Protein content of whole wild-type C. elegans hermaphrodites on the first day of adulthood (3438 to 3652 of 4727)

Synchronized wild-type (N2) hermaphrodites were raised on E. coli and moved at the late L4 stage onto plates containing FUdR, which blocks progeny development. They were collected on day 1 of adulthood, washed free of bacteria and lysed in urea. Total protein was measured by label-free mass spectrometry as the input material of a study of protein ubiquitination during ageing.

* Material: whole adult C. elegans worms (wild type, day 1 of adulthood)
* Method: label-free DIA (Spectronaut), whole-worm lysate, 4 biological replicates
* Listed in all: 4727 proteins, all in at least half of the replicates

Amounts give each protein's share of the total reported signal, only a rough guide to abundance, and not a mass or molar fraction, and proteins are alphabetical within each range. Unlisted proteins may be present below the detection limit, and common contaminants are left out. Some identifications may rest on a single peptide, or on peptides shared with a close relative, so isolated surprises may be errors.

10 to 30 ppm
Gene name	Description
abi-1	ABl Interactor homolog
aho-3	Alpha/beta hydrolase domain-containing protein aho-3
alh-10	ALdehyde deHydrogenase
arch-1	Protein archease-like
bcmo-2	Beta-Carotene 15,15'-MonoOxygenase
blos-7	BLOC (Biogenesis of Lysosome-related Organelles Complex) and n
bra-2	BMP Receptor Associated protein family
bub-1	Mitotic checkpoint serine/threonine-protein kinase bub-1
C01G10.7	Citramalyl-CoA lyase, mitochondrial
C02C2.6	TIP41-like protein
C02F12.5	BPTI/Kunitz inhibitor domain-containing protein C02F12.5
C03F11.3	Uncharacterized protein C03F11.3
C08A9.10	DUF19 domain-containing protein
C14C6.6	Glycosyltransferase family 92 protein
C16C10.2	Probable U3 small nucleolar RNA-associated protein 11
C17G1.2	Uncharacterized protein
C17H12.11	UPF0506 domain-containing protein
C24B5.4	DUF1907 domain-containing protein
C27F2.9	JmjC domain-containing protein
C33A12.3	UPF0462 protein C4orf33 homolog
C39E9.12	SAP domain-containing protein
C44B7.2	RRM domain-containing protein
C50F4.16	Uridine diphosphate glucose pyrophosphatase NUDT14
cab-1	Protein cab-1
cah-5	Putative carbonic anhydrase 5
catp-3	Cation transporting ATPase
cdc-73	Cell division cycle protein 73
cec-4	Chromo domain-containing protein cec-4
CELE_D2023.6	ABC1 atypical kinase-like domain-containing protein
CELE_D2045.2	Proteasome component Ecm29 N-terminal domain-containing protein
CELE_E01A2.1	GCS light chain
CELE_F08G2.5	WW domain-containing protein
CELE_F09E10.7	DUF4440 domain-containing protein
CELE_F11C1.5	VWFA domain-containing protein
CELE_F13H8.11	Lipase_GDSL domain-containing protein
CELE_F15E6.6	Xanthine dehydrogenase
CELE_F21D5.3	Multicopper oxidase
CELE_F22G12.4	ANK_REP_REGION domain-containing protein
CELE_F40F4.7	N-terminal methionine N(alpha)-acetyltransferase NatE
CELE_F45F2.10	ANK_REP_REGION domain-containing protein
CELE_F45F2.9	5'-deoxynucleotidase HDDC2
CELE_F55G11.2	CUB-like domain-containing protein
CELE_F56C11.3	Sulfhydryl oxidase
CELE_F59A7.2	Late embryogenesis abundant protein D-29-like
CELE_F59B1.8	CHK kinase-like domain-containing protein
CELE_H20J04.9	Methyltransferase domain-containing protein
CELE_K09H9.8	Uncharacterized protein
CELE_R07E5.7	Uncharacterized protein
CELE_T01H8.2	Serine racemase
CELE_T04A11.2	Phenazine biosynthesis-like domain-containing protein
CELE_T04F3.4	EF-hand domain-containing protein
CELE_T10E9.3	DOMON domain-containing protein
CELE_T24B8.4	WH2 domain-containing protein
CELE_T27A10.6	Uncharacterized protein
CELE_T27E7.1	Secreted protein
CELE_Y17G7B.10	NAD kinase 2, mitochondrial
CELE_Y17G7B.3	hydroxyacylglutathione hydrolase
CELE_Y32H12A.2	THO complex subunit 5
CELE_Y39B6A.3	Iron-sulfur cluster assembly 1 homolog, mitochondrial
CELE_Y41C4A.9	Digestive organ expansion factor homolog
CELE_Y43F4B.7	Amino acid transporter transmembrane domain-containing protein
CELE_Y47D3A.29	DNA polymerase
CELE_Y47G6A.19	Zinc carboxypeptidase A 1
CELE_Y49G5A.1	BPTI/Kunitz inhibitor domain-containing protein
CELE_Y53F4B.18	Amidase domain-containing protein
CELE_Y53F4B.23	Neuropeptide-Like Protein
CELE_Y54G2A.41	BMERB domain-containing protein
CELE_Y57A10A.27	Armadillo repeat-containing protein 4
CELE_Y58A7A.4	IBR domain-containing protein
CELE_Y62E10A.13	Phosphoserine phosphatase
CELE_Y66A7A.2	Ribonuclease P/MRP protein subunit POP5
CELE_Y69A2AR.21	Coiled-coil domain-containing protein 12
CELE_Y9C9A.16	Sulfide:quinone oxidoreductase, mitochondrial
CELE_ZK1010.2	DUF155 domain-containing protein
CELE_ZK228.3	YitH/HolE acetyltransferase (GNAT) domain-containing protein
CELE_ZK470.2	Growth-regulating factor
cerk-1	Ceramide kinase 1
cgr-1	CRAL/TRIO and GOLD domain suppressor of activated Ras
chd-3	Chromodomain-helicase-DNA-binding protein 3 homolog
clp-4	Calpain clp-4
cogc-2	Conserved oligomeric Golgi complex subunit 2
cogc-6	Conserved oligomeric Golgi complex subunit 6
col-90	Putative cuticle collagen 90
cox-15	Cytochrome OXidase assembly protein
cpg-4	Chondroitin proteoglycan 4
csnk-1	Casein kinase I gamma
ctr-9	RNA polymerase-associated protein CTR9
cyk-3	Ubiquitin carboxyl-terminal hydrolase cyk-3
cyp-29a2	CYtochrome P450 family
cyp-35c1	CYtochrome P450 family
daf-4	Cell surface receptor daf-4
dhs-22	DeHydrogenases, Short chain
dnj-14	DNaJ domain (Prokaryotic heat shock protein)
dro-1	DR1 (One) transcription factor family
egal-1	Egalitarian protein homolog
egl-3	Neuroendocrine convertase 2
ekl-6	RTP1_C1 domain-containing protein
emb-5	Suppressor of Ty 6 homolog
F13E9.13	Uncharacterized protein F13E9.13, mitochondrial
F21D5.5	Uncharacterized protein F21D5.5
F26A3.7	Uncharacterized protein F26A3.7
F33D4.4	Putative sphingolipid delta(4)-desaturase
F37A4.1	Uncharacterized protein F37A4.1
F42H10.6	Putative esterase F42H10.6
famk-1	Extracellular serine/threonine protein kinase CeFam20
far-3	Fatty Acid/Retinol binding protein
fdps-1	Farnesyl DiPhosphate Synthetase
fecl-1	FErroChelatase-Like
flp-12	FMRF-Like Peptide
gln-5	GLutamiNe synthetase (Glutamate-ammonia ligase)
gls-1	Germline survival defective-1
gly-10	Putative polypeptide N-acetylgalactosaminyltransferase 10
gpb-2	Guanine nucleotide-binding protein subunit beta-2
grl-4	GRound-Like (Grd related)
hint-3	HIstidiNe Triad nucleotide-binding protein
hmg-3	FACT complex subunit ssrp1-B
hmr-1	Cadherin-related hmr-1
hpl-2	Chromobox protein homolog hpl-2
hum-8	Heavy chain, Unconventional Myosin
icp-1	InCenP homolog
imb-2	IMportin Beta family
immp-1	Inner Mitochondrial Membrane Protease
ipla-1	Intracellular phospholipase A1
itsn-1	ITSN (Intersectin) family
kbp-2	KNL (Kinetochore null) Binding Protein
kcc-2	K+/Cl-Cotransporter
kdin-1	KiDINs220 (Vertebrate scaffold protein) homolog
knl-3	Kinetochore NuLl
leo-1	RNA polymerase-associated protein LEO1
let-611	DNA-directed RNA polymerase III subunit RPC3
luc-7L	LUC7-related splicing factor homolog
M142.8	Protein-lysine N-methyltransferase M142.8
mct-5	MonoCarboxylate Transporter family
mdmh-35	Uncharacterized protein mdmh-35
mdt-29	Mediator of RNA polymerase II transcription subunit 29
mdt-30	Glutamine/asparagine-rich protein mdt-30
mex-6	Zinc finger protein mex-6
mlt-11	Papilin
mogs-1	Mannosyl-oligosaccharide glucosidase
mop-25.2	MO25-like protein 2
mrpl-14	Mitochondrial Ribosomal Protein, Large
mrpl-49	Large ribosomal subunit protein mL49
msh-2	MSH (MutS Homolog) family
natc-2	N-alpha-AcetylTransferase C complex subunit
ncam-1	Immunoglobulin domain-containing protein F02G3.1
nduo-4	NADH-ubiquinone oxidoreductase chain 4
nep-1	Neprilysin-1
nhl-2	NHL (Ring finger b-box coiled coil) domain containing
nnt-1	Nicotinamide Nucleotide Transhydrogenase
npp-14	Nuclear pore complex protein 14
nspd-6	Nematode Specific Peptide family, group D
oxa-1	OXA mitochondrial inner membrane insertase homolog
pars-2	Prolyl Amino-acyl tRNA Synthetase
patr-1	Protein PAT1 homolog 1
pfkb-1.2	6-phosphofructo-2-kinase/fructose-2,6-bisphosphatase
pgp-3	Multidrug resistance protein pgp-3
phip-1	Protein HIstidine Phosphatase
pho-11	Putative acid phosphatase 11
pigv-1	GPI mannosyltransferase pigv-1
pno-1	RNA-binding protein pno-1
ppk-1	PIP Kinase
pqn-51	Prion-like-(Q/N-rich)-domain-bearing protein
pqn-70	Prion-like-(Q/N-rich)-domain-bearing protein
prmt-5	Protein arginine N-methyltransferase 5
rict-1	RICTOR_N domain-containing protein
rpoa-49	RNA POlymerase I (A) subunit
rsr-2	SRRM2 protein homolog rsr-2
rtfo-1	RNA polymerase-associated protein RTF1 homolog
sbt-1	Seven B Two (Mammalian 7BT prohormone convertase chaperone) homolog
sec-6	Exocyst complex component 3
set-26	Histone-lysine N-methyltransferase set-26
sfa-1	SF1 protein
sftb-6	Splicing factor 3B subunit 6-like protein
skr-14	SKp1 Related (Ubiquitin ligase complex component)
smu-2	Smu-2 suppressor of mec-8 and unc-52 protein
smz-1	Sperm Meiosis PDZ domain containing proteins
snfc-5	SNF chromatin remodeling Complex component
soc-2	Leucine-rich repeat protein soc-2
spas-1	Spastin homolog
spe-5	V-type proton ATPase subunit B 2
sptl-2	Serine palmitoyltransferase 2
sqst-1	SeQueSTosome related
srf-3	UDP-galactose/UDP-N-acetylglucosamine transporter srf-3
ssq-1	Sperm-Specific family, class Q
stam-1	Signal transducing adapter molecule 1
stdh-1	Putative steroid dehydrogenase 1
swsn-3	SWI/SNF nucleosome remodeling complex component
syf-2	Pre-mRNA-splicing factor syf-2
syp-1	Synaptonemal complex protein SYP-1
syp-4	Synaptonemal complex protein 4
syx-5	Putative syntaxin-5
T05H10.4	Uncharacterized protein T05H10.4
T28D9.4	Uncharacterized protein T28D9.4
tag-261	Sjogren's Syndrome Nuclear Autoantigen
tag-281	Uncharacterized protein
tbg-1	Tubulin gamma chain
trpp-6	TRansport Protein Particle
ttr-32	TransThyretin-Related family domain
tufm-2	Mitochondrial elongation factor Tu homologue
txdc-9	Thioredoxin domain-containing protein 9
ubc-1	Ubiquitin-conjugating enzyme E2 1
ubr-5	UBR E3 ubiquitin ligase homolog
uda-1	Nucleoside-diphosphatase uda-1
ugt-13	UDP-GlucuronosylTransferase
ugt-39	UDP-GlucuronosylTransferase
ugt-61	UDP-glucuronosyltransferase
unc-59	Septin
unc-84	Nuclear migration and anchoring protein unc-84
wbp-11	WW domain-binding protein wbp-11
wwp-1	E3 ubiquitin-protein ligase wwp-1
Y105C5B.9	Phytanoyl-CoA dioxygenase domain-containing protein 1 homolog
Y106G6E.4	Probable 5-formyltetrahydrofolate cyclo-ligase
Y39B6A.34	COA8 family protein Y39B6A.34, mitochondrial
Y54E10A.11	E3 ubiquitin-protein ligase listerin
ZK1128.1	Protein arginine methyltransferase NDUFAF7 homolog, mitochondrial